== Oryza sativa Os05g0590000 Os05g0590000 protein ==

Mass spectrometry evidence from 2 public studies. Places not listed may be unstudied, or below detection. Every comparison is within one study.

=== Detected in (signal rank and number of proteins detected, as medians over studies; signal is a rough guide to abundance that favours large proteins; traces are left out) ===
* shoot [#1900 of 4300 (1 study)]
* shoot (Oryza sativa with Rhizoctonia solani) [#2000 of 4300 (1 study)]
* leaf [#4700 of 7500 (1 study)]

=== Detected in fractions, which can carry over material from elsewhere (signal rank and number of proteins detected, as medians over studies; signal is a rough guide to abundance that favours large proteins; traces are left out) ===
* shoot, extracellular vesicles [#450 of 3900 (1 study)]
* shoot, extracellular vesicles (Oryza sativa with Rhizoctonia solani) [#660 of 3300 (1 study)]